Danio rerio psmd3 (26S proteasome non-ATPase regulatory subunit 3) [Q6NYV1]

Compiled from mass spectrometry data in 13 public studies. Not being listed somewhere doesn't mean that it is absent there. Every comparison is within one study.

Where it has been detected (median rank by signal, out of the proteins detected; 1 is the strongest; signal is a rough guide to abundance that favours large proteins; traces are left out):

- sperm — rank 210 of 4700 (1 study)
- PAC2 cells — rank 430 of 6400 (1 study)
- embryo — rank 310 of 1500 (3 studies, 120 to 730)
- atrium — rank 600 of 5300 (1 study)
- ventricle — rank 640 of 5000 (1 study)
- larval trunk — rank 850 of 5700 (1 study)
- endothelial cells — rank 580 of 2000 (1 study)
- larva — rank 550 of 1300 (1 study)
- liver — rank 1500 of 5200 (1 study)
- testis — rank 700 of 1100 (1 study)
- eye — rank 1100 of 2700 (1 study)

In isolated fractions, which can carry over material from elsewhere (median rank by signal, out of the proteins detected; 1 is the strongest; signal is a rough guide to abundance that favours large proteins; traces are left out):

- lens, cortex — rank 440 of 1600 (1 study)